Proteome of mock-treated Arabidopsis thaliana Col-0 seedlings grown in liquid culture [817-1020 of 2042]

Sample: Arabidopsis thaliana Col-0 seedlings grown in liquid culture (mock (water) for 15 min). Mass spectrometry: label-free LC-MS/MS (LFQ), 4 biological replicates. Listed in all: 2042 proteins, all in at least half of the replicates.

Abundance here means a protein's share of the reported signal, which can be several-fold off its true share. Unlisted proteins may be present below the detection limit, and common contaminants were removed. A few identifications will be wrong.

{"rank": 817, "gene": "EMB2360", "protein_name": "Glutathione reductase, chloroplastic", "amount (ppm)": 140, "found_in": "4/4"}
{"rank": 818, "gene": "PGIP1", "protein_name": "Polygalacturonase inhibitor 1", "amount (ppm)": 140, "found_in": "4/4"}
{"rank": 819, "gene": "MSRB5", "protein_name": "Peptide methionine sulfoxide reductase B5", "amount (ppm)": 140, "found_in": "4/4"}
{"rank": 820, "gene": "At1g66430", "protein_name": "Probable fructokinase-6, chloroplastic", "amount (ppm)": 140, "found_in": "4/4"}
{"rank": 821, "gene": "RPS19C", "protein_name": "Small ribosomal subunit protein eS19x", "amount (ppm)": 140, "found_in": "4/4"}
{"rank": 822, "gene": "EIF(ISO)4G1", "protein_name": "Eukaryotic translation initiation factor isoform 4G-1", "amount (ppm)": 140, "found_in": "4/4"}
{"rank": 823, "gene": "DEGP1", "protein_name": "Protease Do-like 1, chloroplastic", "amount (ppm)": 140, "found_in": "4/4"}
{"rank": 824, "gene": "TUBB4", "protein_name": "Tubulin beta-4 chain", "amount (ppm)": 140, "found_in": "4/4"}
{"rank": 825, "gene": "OVA3", "protein_name": "Glutamate--tRNA ligase, chloroplastic/mitochondrial", "amount (ppm)": 140, "found_in": "4/4"}
{"rank": 826, "gene": "HEME1", "protein_name": "Uroporphyrinogen decarboxylase 1, chloroplastic", "amount (ppm)": 140, "found_in": "4/4"}
{"rank": 827, "gene": "GSTU13", "protein_name": "Glutathione S-transferase U13", "amount (ppm)": 140, "found_in": "4/4"}
{"rank": 828, "gene": "AGAL1", "protein_name": "Alpha-galactosidase 1", "amount (ppm)": 140, "found_in": "4/4"}
{"rank": 829, "gene": "NTF2", "protein_name": "Nuclear transport factor 2", "amount (ppm)": 140, "found_in": "4/4"}
{"rank": 830, "gene": "U2A'", "protein_name": "U2 small nuclear ribonucleoprotein A'", "amount (ppm)": 140, "found_in": "4/4"}
{"rank": 831, "gene": "SCPL49", "protein_name": "Serine carboxypeptidase-like 49", "amount (ppm)": 140, "found_in": "4/4"}
{"rank": 832, "gene": "PPC3-1.2", "protein_name": "Probable protein phosphatase 2C 20", "amount (ppm)": 140, "found_in": "4/4"}
{"rank": 833, "gene": "At5g47890", "protein_name": "NADH dehydrogenase [ubiquinone] 1 alpha subcomplex subunit 2", "amount (ppm)": 140, "found_in": "4/4"}
{"rank": 834, "gene": "At1g77060", "protein_name": "Carboxyvinyl-carboxyphosphonate phosphorylmutase, chloroplastic", "amount (ppm)": 140, "found_in": "4/4"}
{"rank": 835, "gene": "At1g62640", "protein_name": "Beta-ketoacyl-[acyl-carrier-protein] synthase III, chloroplastic", "amount (ppm)": 140, "found_in": "4/4"}
{"rank": 836, "gene": "ACLB-1", "protein_name": "ATP-citrate synthase beta chain protein 1", "amount (ppm)": 140, "found_in": "4/4"}
{"rank": 837, "gene": "PMDH1", "protein_name": "Malate dehydrogenase 1, peroxisomal", "amount (ppm)": 140, "found_in": "4/4"}
{"rank": 838, "gene": "OHP2", "protein_name": "Light-harvesting complex-like protein OHP2, chloroplastic", "amount (ppm)": 140, "found_in": "4/4"}
{"rank": 839, "gene": "CLPR1", "protein_name": "ATP-dependent Clp protease proteolytic subunit-related protein 1, chloroplastic", "amount (ppm)": 140, "found_in": "4/4"}
{"rank": 840, "gene": "GSTU5", "protein_name": "Glutathione S-transferase U5", "amount (ppm)": 140, "found_in": "4/4"}
{"rank": 841, "gene": "WPP2", "protein_name": "WPP domain-containing protein 2", "amount (ppm)": 140, "found_in": "4/4"}
{"rank": 842, "gene": "DCP5", "protein_name": "Protein decapping 5", "amount (ppm)": 130, "found_in": "4/4"}
{"rank": 843, "gene": "SBT4.12", "protein_name": "Subtilisin-like protease SBT4.12", "amount (ppm)": 130, "found_in": "4/4"}
{"rank": 844, "gene": "At2g45300", "protein_name": "3-phosphoshikimate 1-carboxyvinyltransferase, chloroplastic", "amount (ppm)": 130, "found_in": "4/4"}
{"rank": 845, "gene": "FD1", "protein_name": "Ferredoxin-1, chloroplastic", "amount (ppm)": 130, "found_in": "4/4"}
{"rank": 846, "gene": "MRSA2", "protein_name": "Peptide methionine sulfoxide reductase A2", "amount (ppm)": 130, "found_in": "4/4"}
{"rank": 847, "gene": "PPC2", "protein_name": "Phosphoenolpyruvate carboxylase 2", "amount (ppm)": 130, "found_in": "4/4"}
{"rank": 848, "gene": "RPL35AB", "protein_name": "Large ribosomal subunit protein eL33z", "amount (ppm)": 130, "found_in": "4/4"}
{"rank": 849, "gene": "At3g16530", "protein_name": "Lectin-like protein At3g16530", "amount (ppm)": 130, "found_in": "4/4"}
{"rank": 850, "gene": "TIF3H1", "protein_name": "Eukaryotic translation initiation factor 3 subunit H", "amount (ppm)": 130, "found_in": "4/4"}
{"rank": 851, "gene": "Mge2", "protein_name": "GrpE protein homolog 2, mitochondrial", "amount (ppm)": 130, "found_in": "4/4"}
{"rank": 852, "gene": "PGD1", "protein_name": "6-phosphogluconate dehydrogenase, decarboxylating 1, chloroplastic", "amount (ppm)": 130, "found_in": "4/4"}
{"rank": 853, "gene": "At3g02770", "protein_name": "Putative 4-hydroxy-4-methyl-2-oxoglutarate aldolase 1", "amount (ppm)": 130, "found_in": "4/4"}
{"rank": 854, "gene": "NMT1", "protein_name": "Phosphoethanolamine N-methyltransferase 1", "amount (ppm)": 130, "found_in": "4/4"}
{"rank": 855, "gene": "ALDH7B4", "protein_name": "Aldehyde dehydrogenase family 7 member B4", "amount (ppm)": 130, "found_in": "4/4"}
{"rank": 856, "gene": "RPL32A", "protein_name": "Large ribosomal subunit protein eL32z", "amount (ppm)": 130, "found_in": "4/4"}
{"rank": 857, "gene": "At4g27130", "protein_name": "Protein translation factor SUI1 homolog 1", "amount (ppm)": 130, "found_in": "4/4"}
{"rank": 858, "gene": "At1g16700", "protein_name": "NADH dehydrogenase [ubiquinone] iron-sulfur protein 8-B, mitochondrial", "amount (ppm)": 130, "found_in": "4/4"}
{"rank": 859, "gene": "PAA1", "protein_name": "Proteasome subunit alpha type-6-A", "amount (ppm)": 130, "found_in": "4/4"}
{"rank": 860, "gene": "RPL24", "protein_name": "Large ribosomal subunit protein uL24c", "amount (ppm)": 130, "found_in": "4/4"}
{"rank": 861, "gene": "At3g62120", "protein_name": "Proline--tRNA ligase, cytoplasmic", "amount (ppm)": 130, "found_in": "4/4"}
{"rank": 862, "gene": "rps4", "protein_name": "Small ribosomal subunit protein uS4c", "amount (ppm)": 130, "found_in": "4/4"}
{"rank": 863, "gene": "SUFE1", "protein_name": "SufE-like protein 1, chloroplastic/mitochondrial", "amount (ppm)": 130, "found_in": "4/4"}
{"rank": 864, "gene": "IMPA1", "protein_name": "Importin subunit alpha-1", "amount (ppm)": 130, "found_in": "4/4"}
{"rank": 865, "gene": "GRXS14", "protein_name": "Monothiol glutaredoxin-S14, chloroplastic", "amount (ppm)": 130, "found_in": "4/4"}
{"rank": 866, "gene": "PHB4", "protein_name": "Prohibitin-4, mitochondrial", "amount (ppm)": 130, "found_in": "4/4"}
{"rank": 867, "gene": "UBA1", "protein_name": "Ubiquitin-activating enzyme E1 1", "amount (ppm)": 130, "found_in": "4/4"}
{"rank": 868, "gene": "UGD2", "protein_name": "UDP-glucose 6-dehydrogenase 2", "amount (ppm)": 130, "found_in": "4/4"}
{"rank": 869, "gene": "accD", "protein_name": "Acetyl-coenzyme A carboxylase carboxyl transferase subunit beta, chloroplastic", "amount (ppm)": 130, "found_in": "4/4"}
{"rank": 870, "gene": "RPT1A", "protein_name": "26S proteasome regulatory subunit 7 homolog A", "amount (ppm)": 120, "found_in": "3/4"}
{"rank": 871, "gene": "ERD15", "protein_name": "Protein EARLY RESPONSIVE TO DEHYDRATION 15", "amount (ppm)": 120, "found_in": "4/4"}
{"rank": 872, "gene": "At4g02580", "protein_name": "NADH dehydrogenase [ubiquinone] flavoprotein 2, mitochondrial", "amount (ppm)": 120, "found_in": "4/4"}
{"rank": 873, "gene": "NMT2", "protein_name": "Phosphoethanolamine N-methyltransferase 2", "amount (ppm)": 120, "found_in": "4/4"}
{"rank": 874, "gene": "ISPF", "protein_name": "2-C-methyl-D-erythritol 2,4-cyclodiphosphate synthase, chloroplastic", "amount (ppm)": 120, "found_in": "4/4"}
{"rank": 875, "gene": "BSD2", "protein_name": "Protein BUNDLE SHEATH DEFECTIVE 2, chloroplastic", "amount (ppm)": 120, "found_in": "3/4"}
{"rank": 876, "gene": "CHLD", "protein_name": "Magnesium-chelatase subunit ChlD, chloroplastic", "amount (ppm)": 120, "found_in": "4/4"}
{"rank": 877, "gene": "rpl2-A", "protein_name": "Large ribosomal subunit protein uL2cz/uL2cy", "amount (ppm)": 120, "found_in": "4/4"}
{"rank": 878, "gene": "LHCB4.2", "protein_name": "Chlorophyll a-b binding protein CP29.2, chloroplastic", "amount (ppm)": 120, "found_in": "4/4"}
{"rank": 879, "gene": "MSBP1", "protein_name": "Membrane steroid-binding protein 1", "amount (ppm)": 120, "found_in": "4/4"}
{"rank": 880, "gene": "CYTB5-C", "protein_name": "Cytochrome B5 isoform C", "amount (ppm)": 120, "found_in": "3/4"}
{"rank": 881, "gene": "ENODL14", "protein_name": "Early nodulin-like protein 14", "amount (ppm)": 120, "found_in": "4/4"}
{"rank": 882, "gene": "FLR1", "protein_name": "Leucine-rich repeat protein FLOR 1", "amount (ppm)": 120, "found_in": "4/4"}
{"rank": 883, "gene": "PPDK", "protein_name": "Pyruvate, phosphate dikinase 1, chloroplastic", "amount (ppm)": 120, "found_in": "4/4"}
{"rank": 884, "gene": "ASPG1", "protein_name": "Protein ASPARTIC PROTEASE IN GUARD CELL 1", "amount (ppm)": 120, "found_in": "4/4"}
{"rank": 885, "gene": "ALS", "protein_name": "Acetolactate synthase, chloroplastic", "amount (ppm)": 120, "found_in": "4/4"}
{"rank": 886, "gene": "SCPL35", "protein_name": "Serine carboxypeptidase-like 35", "amount (ppm)": 120, "found_in": "4/4"}
{"rank": 887, "gene": "MTACP2", "protein_name": "Acyl carrier protein 2, mitochondrial", "amount (ppm)": 120, "found_in": "4/4"}
{"rank": 888, "gene": "IDH5", "protein_name": "Isocitrate dehydrogenase [NAD] catalytic subunit 5, mitochondrial", "amount (ppm)": 120, "found_in": "4/4"}
{"rank": 889, "gene": "RPL21E/RPL21A", "protein_name": "Large ribosomal subunit protein eL21x/eL21w", "amount (ppm)": 120, "found_in": "4/4"}
{"rank": 890, "gene": "GSTF6", "protein_name": "Glutathione S-transferase F6", "amount (ppm)": 120, "found_in": "4/4"}
{"rank": 891, "gene": "FD2", "protein_name": "Ferredoxin-2, chloroplastic", "amount (ppm)": 120, "found_in": "4/4"}
{"rank": 892, "gene": "CHL", "protein_name": "Chloroplastic lipocalin", "amount (ppm)": 120, "found_in": "4/4"}
{"rank": 893, "gene": "RPL28A", "protein_name": "Large ribosomal subunit protein eL28z", "amount (ppm)": 120, "found_in": "4/4"}
{"rank": 894, "gene": "OOP", "protein_name": "Organellar oligopeptidase A, chloroplastic/mitochondrial", "amount (ppm)": 120, "found_in": "4/4"}
{"rank": 895, "gene": "RGP5", "protein_name": "Probable UDP-arabinopyranose mutase 5", "amount (ppm)": 120, "found_in": "4/4"}
{"rank": 896, "gene": "At5g47190", "protein_name": "Large ribosomal subunit protein bL19cy", "amount (ppm)": 120, "found_in": "4/4"}
{"rank": 897, "gene": "SAL1", "protein_name": "3'(2'),5'-bisphosphate nucleotidase 1", "amount (ppm)": 120, "found_in": "4/4"}
{"rank": 898, "gene": "PAP4", "protein_name": "Probable plastid-lipid-associated protein 4, chloroplastic", "amount (ppm)": 120, "found_in": "4/4"}
{"rank": 899, "gene": "LHCB4.1", "protein_name": "Chlorophyll a-b binding protein CP29.1, chloroplastic", "amount (ppm)": 120, "found_in": "4/4"}
{"rank": 900, "gene": "VHA-F", "protein_name": "V-type proton ATPase subunit F", "amount (ppm)": 120, "found_in": "4/4"}
{"rank": 901, "gene": "HSP70-17", "protein_name": "Heat shock 70 kDa protein 17", "amount (ppm)": 120, "found_in": "4/4"}
{"rank": 902, "gene": "JAL11", "protein_name": "Jacalin-related lectin 11", "amount (ppm)": 120, "found_in": "4/4"}
{"rank": 903, "gene": "ATPC", "protein_name": "ATP synthase subunit gamma, mitochondrial", "amount (ppm)": 120, "found_in": "4/4"}
{"rank": 904, "gene": "FKBP12", "protein_name": "Peptidyl-prolyl cis-trans isomerase FKBP12", "amount (ppm)": 120, "found_in": "4/4"}
{"rank": 905, "gene": "KAB1", "protein_name": "Probable voltage-gated potassium channel subunit beta", "amount (ppm)": 120, "found_in": "4/4"}
{"rank": 906, "gene": "At2g18110", "protein_name": "Elongation factor 1-delta 2", "amount (ppm)": 120, "found_in": "4/4"}
{"rank": 907, "gene": "CAD4", "protein_name": "Cinnamyl alcohol dehydrogenase 4", "amount (ppm)": 120, "found_in": "4/4"}
{"rank": 908, "gene": "RPS13A", "protein_name": "Small ribosomal subunit protein uS15z", "amount (ppm)": 120, "found_in": "4/4"}
{"rank": 909, "gene": "FOLD4", "protein_name": "Bifunctional protein FolD 4, chloroplastic", "amount (ppm)": 110, "found_in": "4/4"}
{"rank": 910, "gene": "CYP19-3", "protein_name": "Peptidyl-prolyl cis-trans isomerase CYP19-3", "amount (ppm)": 110, "found_in": "4/4"}
{"rank": 911, "gene": "CSD2", "protein_name": "Superoxide dismutase [Cu-Zn] 2, chloroplastic", "amount (ppm)": 110, "found_in": "4/4"}
{"rank": 912, "gene": "MDH2", "protein_name": "Malate dehydrogenase 2, cytoplasmic", "amount (ppm)": 110, "found_in": "4/4"}
{"rank": 913, "gene": "RPL24B", "protein_name": "Large ribosomal subunit protein eL24y", "amount (ppm)": 110, "found_in": "4/4"}
{"rank": 914, "gene": "ACT3/ACT1", "protein_name": "Actin-3", "amount (ppm)": 110, "found_in": "4/4"}
{"rank": 915, "gene": "UVR8", "protein_name": "Ultraviolet-B receptor UVR8", "amount (ppm)": 110, "found_in": "4/4"}
{"rank": 916, "gene": "KAS2", "protein_name": "3-oxoacyl-[acyl-carrier-protein] synthase II, chloroplastic", "amount (ppm)": 110, "found_in": "4/4"}
{"rank": 917, "gene": "At5g47840", "protein_name": "Adenylate kinase 2, chloroplastic", "amount (ppm)": 110, "found_in": "4/4"}
{"rank": 918, "gene": "ALDH6B2", "protein_name": "Methylmalonate-semialdehyde dehydrogenase [acylating], mitochondrial", "amount (ppm)": 110, "found_in": "4/4"}
{"rank": 919, "gene": "FKBP16-4", "protein_name": "Peptidyl-prolyl cis-trans isomerase FKBP16-4, chloroplastic", "amount (ppm)": 110, "found_in": "4/4"}
{"rank": 920, "gene": "RPS20", "protein_name": "Small ribosomal subunit protein bS20c", "amount (ppm)": 110, "found_in": "4/4"}
{"rank": 921, "gene": "ERD10", "protein_name": "Dehydrin ERD10", "amount (ppm)": 110, "found_in": "4/4"}
{"rank": 922, "gene": "At1g33811", "protein_name": "GDSL esterase/lipase At1g33811", "amount (ppm)": 110, "found_in": "4/4"}
{"rank": 923, "gene": "PBB1", "protein_name": "Proteasome subunit beta type-7-A", "amount (ppm)": 110, "found_in": "4/4"}
{"rank": 924, "gene": "ENO1", "protein_name": "Enolase 1, chloroplastic", "amount (ppm)": 110, "found_in": "4/4"}
{"rank": 925, "gene": "PGI1", "protein_name": "Glucose-6-phosphate isomerase 1, chloroplastic", "amount (ppm)": 110, "found_in": "4/4"}
{"rank": 926, "gene": "PRS4", "protein_name": "Ribose-phosphate pyrophosphokinase 4", "amount (ppm)": 110, "found_in": "4/4"}
{"rank": 927, "gene": "PURA1", "protein_name": "Transcription factor Pur-alpha 1", "amount (ppm)": 110, "found_in": "4/4"}
{"rank": 928, "gene": "RPT2A/RPT2B", "protein_name": "26S proteasome regulatory subunit 4 homolog A", "amount (ppm)": 110, "found_in": "4/4"}
{"rank": 929, "gene": "EMB3004", "protein_name": "Bifunctional 3-dehydroquinate dehydratase/shikimate dehydrogenase, chloroplastic", "amount (ppm)": 110, "found_in": "4/4"}
{"rank": 930, "gene": "WHY1", "protein_name": "Single-stranded DNA-binding protein WHY1, chloroplastic", "amount (ppm)": 110, "found_in": "4/4"}
{"rank": 931, "gene": "MVP1", "protein_name": "Inactive GDSL esterase/lipase-like protein 25", "amount (ppm)": 110, "found_in": "4/4"}
{"rank": 932, "gene": "EBP1", "protein_name": "ERBB-3 BINDING PROTEIN 1", "amount (ppm)": 110, "found_in": "4/4"}
{"rank": 933, "gene": "CYTB5-D", "protein_name": "Cytochrome B5 isoform D", "amount (ppm)": 110, "found_in": "4/4"}
{"rank": 934, "gene": "SOT17", "protein_name": "Cytosolic sulfotransferase 17", "amount (ppm)": 110, "found_in": "4/4"}
{"rank": 935, "gene": "CCT4", "protein_name": "T-complex protein 1 subunit delta", "amount (ppm)": 110, "found_in": "4/4"}
{"rank": 936, "gene": "CRR6", "protein_name": "Protein CHLORORESPIRATORY REDUCTION 6, chloroplastic", "amount (ppm)": 110, "found_in": "4/4"}
{"rank": 937, "gene": "PDX11/PDX1L4", "protein_name": "Pyridoxal 5'-phosphate synthase subunit PDX1.1", "amount (ppm)": 110, "found_in": "4/4"}
{"rank": 938, "gene": "RPN13", "protein_name": "26S proteasome regulatory subunit RPN13", "amount (ppm)": 110, "found_in": "4/4"}
{"rank": 939, "gene": "RZ1C", "protein_name": "Glycine-rich RNA-binding protein RZ1C", "amount (ppm)": 110, "found_in": "4/4"}
{"rank": 940, "gene": "RPS3AB", "protein_name": "Small ribosomal subunit protein eS1y", "amount (ppm)": 110, "found_in": "4/4"}
{"rank": 941, "gene": "RAF1.2", "protein_name": "Rubisco accumulation factor 1.2, chloroplastic", "amount (ppm)": 110, "found_in": "4/4"}
{"rank": 942, "gene": "DAAT", "protein_name": "D-amino-acid transaminase, chloroplastic", "amount (ppm)": 110, "found_in": "4/4"}
{"rank": 943, "gene": "RPL13AA", "protein_name": "Large ribosomal subunit protein uL13z", "amount (ppm)": 110, "found_in": "4/4"}
{"rank": 944, "gene": "BOB1", "protein_name": "Protein BOBBER 1", "amount (ppm)": 110, "found_in": "3/4"}
{"rank": 945, "gene": "RPL6", "protein_name": "Large ribosomal subunit protein uL6c", "amount (ppm)": 110, "found_in": "4/4"}
{"rank": 946, "gene": "BPA1", "protein_name": "Binding partner of ACD11 1", "amount (ppm)": 110, "found_in": "4/4"}
{"rank": 947, "gene": "VHA-B2", "protein_name": "V-type proton ATPase subunit B2", "amount (ppm)": 110, "found_in": "4/4"}
{"rank": 948, "gene": "PER50", "protein_name": "Peroxidase 50", "amount (ppm)": 110, "found_in": "4/4"}
{"rank": 949, "gene": "PAP1", "protein_name": "Probable plastid-lipid-associated protein 1, chloroplastic", "amount (ppm)": 110, "found_in": "4/4"}
{"rank": 950, "gene": "IF3-2", "protein_name": "Translation initiation factor IF3-2, chloroplastic", "amount (ppm)": 110, "found_in": "4/4"}
{"rank": 951, "gene": "At1g75280", "protein_name": "Isoflavone reductase homolog P3", "amount (ppm)": 110, "found_in": "4/4"}
{"rank": 952, "gene": "HISN4", "protein_name": "Imidazole glycerol phosphate synthase hisHF, chloroplastic", "amount (ppm)": 110, "found_in": "4/4"}
{"rank": 953, "gene": "DRP1A", "protein_name": "Phragmoplastin DRP1A", "amount (ppm)": 110, "found_in": "4/4"}
{"rank": 954, "gene": "CDA1", "protein_name": "Cytidine deaminase 1", "amount (ppm)": 110, "found_in": "4/4"}
{"rank": 955, "gene": "BOLA4", "protein_name": "Protein BOLA4, chloroplastic/mitochondrial", "amount (ppm)": 110, "found_in": "4/4"}
{"rank": 956, "gene": "CEQORH", "protein_name": "Chloroplast envelope quinone oxidoreductase homolog", "amount (ppm)": 110, "found_in": "4/4"}
{"rank": 957, "gene": "FKBP19", "protein_name": "Peptidyl-prolyl cis-trans isomerase FKBP19, chloroplastic", "amount (ppm)": 110, "found_in": "4/4"}
{"rank": 958, "gene": "RPS2B/RPS2A", "protein_name": "Small ribosomal subunit protein uS5y/uS5u/uS5v", "amount (ppm)": 110, "found_in": "4/4"}
{"rank": 959, "gene": "RPL7AB", "protein_name": "Large ribosomal subunit protein eL8y", "amount (ppm)": 110, "found_in": "4/4"}
{"rank": 960, "gene": "HACL", "protein_name": "2-hydroxyacyl-CoA lyase", "amount (ppm)": 110, "found_in": "4/4"}
{"rank": 961, "gene": "PER27", "protein_name": "Peroxidase 27", "amount (ppm)": 110, "found_in": "4/4"}
{"rank": 962, "gene": "SDH1-1", "protein_name": "Succinate dehydrogenase [ubiquinone] flavoprotein subunit 1, mitochondrial", "amount (ppm)": 100, "found_in": "4/4"}
{"rank": 963, "gene": "At3g49470", "protein_name": "Nascent polypeptide-associated complex subunit alpha-like protein 2", "amount (ppm)": 100, "found_in": "4/4"}
{"rank": 964, "gene": "SQD1", "protein_name": "UDP-sulfoquinovose synthase, chloroplastic", "amount (ppm)": 100, "found_in": "4/4"}
{"rank": 965, "gene": "IAR4", "protein_name": "Pyruvate dehydrogenase E1 component subunit alpha-2, mitochondrial", "amount (ppm)": 100, "found_in": "4/4"}
{"rank": 966, "gene": "SEC13B", "protein_name": "Protein transport protein SEC13 homolog B", "amount (ppm)": 100, "found_in": "4/4"}
{"rank": 967, "gene": "At1g51650", "protein_name": "ATP synthase subunit epsilon, mitochondrial", "amount (ppm)": 100, "found_in": "4/4"}
{"rank": 968, "gene": "RH38", "protein_name": "DEAD-box ATP-dependent RNA helicase 38", "amount (ppm)": 100, "found_in": "4/4"}
{"rank": 969, "gene": "GLPK", "protein_name": "Glycerol kinase", "amount (ppm)": 100, "found_in": "4/4"}
{"rank": 970, "gene": "RPL7B", "protein_name": "Large ribosomal subunit protein uL30y", "amount (ppm)": 100, "found_in": "4/4"}
{"rank": 971, "gene": "RPT6B", "protein_name": "26S proteasome regulatory subunit 8 homolog B", "amount (ppm)": 100, "found_in": "4/4"}
{"rank": 972, "gene": "PAE11", "protein_name": "Pectin acetylesterase 11", "amount (ppm)": 100, "found_in": "4/4"}
{"rank": 973, "gene": "4CL1", "protein_name": "4-coumarate--CoA ligase 1", "amount (ppm)": 100, "found_in": "3/4"}
{"rank": 974, "gene": "AKR4C10", "protein_name": "Aldo-keto reductase family 4 member C10", "amount (ppm)": 100, "found_in": "4/4"}
{"rank": 975, "gene": "At4g17830", "protein_name": "Acetylornithine deacetylase", "amount (ppm)": 100, "found_in": "4/4"}
{"rank": 976, "gene": "CLPP2", "protein_name": "ATP-dependent Clp protease proteolytic subunit 2, mitochondrial", "amount (ppm)": 100, "found_in": "4/4"}
{"rank": 977, "gene": "RPP2D", "protein_name": "Large ribosomal subunit protein P2w", "amount (ppm)": 100, "found_in": "4/4"}
{"rank": 978, "gene": "TIC22", "protein_name": "Protein TIC 22, chloroplastic", "amount (ppm)": 100, "found_in": "4/4"}
{"rank": 979, "gene": "FAH", "protein_name": "Fumarylacetoacetase", "amount (ppm)": 100, "found_in": "4/4"}
{"rank": 980, "gene": "SCPL26", "protein_name": "Serine carboxypeptidase-like 26", "amount (ppm)": 100, "found_in": "4/4"}
{"rank": 981, "gene": "DCD", "protein_name": "Bifunctional D-cysteine desulfhydrase/1-aminocyclopropane-1-carboxylate deaminase, mitochondrial", "amount (ppm)": 99, "found_in": "4/4"}
{"rank": 982, "gene": "At1g54780", "protein_name": "UPF0603 protein At1g54780, chloroplastic", "amount (ppm)": 98, "found_in": "4/4"}
{"rank": 983, "gene": "ORRM2", "protein_name": "Organelle RRM domain-containing protein 2, mitochondrial", "amount (ppm)": 98, "found_in": "4/4"}
{"rank": 984, "gene": "At5g14590", "protein_name": "Isocitrate dehydrogenase [NADP], chloroplastic/mitochondrial", "amount (ppm)": 98, "found_in": "4/4"}
{"rank": 985, "gene": "PFD2", "protein_name": "Prefoldin subunit 2", "amount (ppm)": 97, "found_in": "4/4"}
{"rank": 986, "gene": "HOP1", "protein_name": "Hsp70-Hsp90 organizing protein 1", "amount (ppm)": 97, "found_in": "4/4"}
{"rank": 987, "gene": "At4g15545", "protein_name": "Uncharacterized protein At4g15545", "amount (ppm)": 97, "found_in": "4/4"}
{"rank": 988, "gene": "STR18", "protein_name": "Thiosulfate sulfurtransferase 18", "amount (ppm)": 97, "found_in": "4/4"}
{"rank": 989, "gene": "RPL18C", "protein_name": "Large ribosomal subunit protein eL18x", "amount (ppm)": 97, "found_in": "4/4"}
{"rank": 990, "gene": "LA1", "protein_name": "La protein 1", "amount (ppm)": 97, "found_in": "4/4"}
{"rank": 991, "gene": "CHLI2", "protein_name": "Magnesium-chelatase subunit ChlI-2, chloroplastic", "amount (ppm)": 97, "found_in": "4/4"}
{"rank": 992, "gene": "MLP28", "protein_name": "MLP-like protein 28", "amount (ppm)": 97, "found_in": "4/4"}
{"rank": 993, "gene": "RHM2", "protein_name": "Trifunctional UDP-glucose 4,6-dehydratase/UDP-4-keto-6-deoxy-D-glucose 3,5-epimerase/UDP-4-keto-L-rhamnose-reductase RHM2", "amount (ppm)": 96, "found_in": "3/4"}
{"rank": 994, "gene": "RPS3B", "protein_name": "Small ribosomal subunit protein uS3y", "amount (ppm)": 96, "found_in": "3/4"}
{"rank": 995, "gene": "HSP70-15", "protein_name": "Heat shock 70 kDa protein 15", "amount (ppm)": 96, "found_in": "4/4"}
{"rank": 996, "gene": "VTC4", "protein_name": "Inositol-phosphate phosphatase", "amount (ppm)": 96, "found_in": "4/4"}
{"rank": 997, "gene": "At4g13720", "protein_name": "Inosine triphosphate pyrophosphatase", "amount (ppm)": 96, "found_in": "4/4"}
{"rank": 998, "gene": "GATB", "protein_name": "Glutamyl-tRNA(Gln) amidotransferase subunit B, chloroplastic/mitochondrial", "amount (ppm)": 96, "found_in": "4/4"}
{"rank": 999, "gene": "RBP45B", "protein_name": "Polyadenylate-binding protein RBP45B", "amount (ppm)": 96, "found_in": "3/4"}
{"rank": 1000, "gene": "MFP1", "protein_name": "MAR-binding filament-like protein 1", "amount (ppm)": 96, "found_in": "4/4"}
{"rank": 1001, "gene": "NTRC", "protein_name": "NADPH-dependent thioredoxin reductase 3", "amount (ppm)": 95, "found_in": "4/4"}
{"rank": 1002, "gene": "AIG2A", "protein_name": "Protein AIG2 A", "amount (ppm)": 95, "found_in": "3/4"}
{"rank": 1003, "gene": "RPN12A", "protein_name": "26S proteasome non-ATPase regulatory subunit 8 homolog A", "amount (ppm)": 95, "found_in": "4/4"}
{"rank": 1004, "gene": "PATL1", "protein_name": "Patellin-1", "amount (ppm)": 95, "found_in": "4/4"}
{"rank": 1005, "gene": "At3g53970", "protein_name": "Probable proteasome inhibitor", "amount (ppm)": 94, "found_in": "4/4"}
{"rank": 1006, "gene": "WHY3", "protein_name": "Single-stranded DNA-binding protein WHY3, chloroplastic", "amount (ppm)": 94, "found_in": "4/4"}
{"rank": 1007, "gene": "CBSX1", "protein_name": "CBS domain-containing protein CBSX1, chloroplastic", "amount (ppm)": 94, "found_in": "4/4"}
{"rank": 1008, "gene": "ADF2", "protein_name": "Actin-depolymerizing factor 2", "amount (ppm)": 94, "found_in": "4/4"}
{"rank": 1009, "gene": "IMDH2", "protein_name": "3-isopropylmalate dehydrogenase 2, chloroplastic", "amount (ppm)": 94, "found_in": "4/4"}
{"rank": 1010, "gene": "RANBP1B", "protein_name": "Ran-binding protein 1 homolog b", "amount (ppm)": 94, "found_in": "4/4"}
{"rank": 1011, "gene": "FD3", "protein_name": "Ferredoxin-3, chloroplastic", "amount (ppm)": 93, "found_in": "4/4"}
{"rank": 1012, "gene": "At2g20760", "protein_name": "Clathrin light chain 1", "amount (ppm)": 93, "found_in": "3/4"}
{"rank": 1013, "gene": "CCT8", "protein_name": "T-complex protein 1 subunit theta", "amount (ppm)": 93, "found_in": "4/4"}
{"rank": 1014, "gene": "At3g04600", "protein_name": "Tryptophan--tRNA ligase, cytoplasmic", "amount (ppm)": 93, "found_in": "4/4"}
{"rank": 1015, "gene": "TGG5", "protein_name": "Myrosinase 5", "amount (ppm)": 93, "found_in": "4/4"}
{"rank": 1016, "gene": "UBC35", "protein_name": "Ubiquitin-conjugating enzyme E2 35", "amount (ppm)": 93, "found_in": "4/4"}
{"rank": 1017, "gene": "PSL5", "protein_name": "Probable glucan 1,3-alpha-glucosidase", "amount (ppm)": 93, "found_in": "4/4"}
{"rank": 1018, "gene": "PHOS34", "protein_name": "Universal stress protein PHOS34", "amount (ppm)": 93, "found_in": "4/4"}
{"rank": 1019, "gene": "TRM112A", "protein_name": "Multifunctional methyltransferase subunit TRM112 homolog A", "amount (ppm)": 92, "found_in": "4/4"}
{"rank": 1020, "gene": "PP2A4/PP2A3", "protein_name": "Serine/threonine-protein phosphatase PP2A-4 catalytic subunit", "amount (ppm)": 91, "found_in": "4/4"}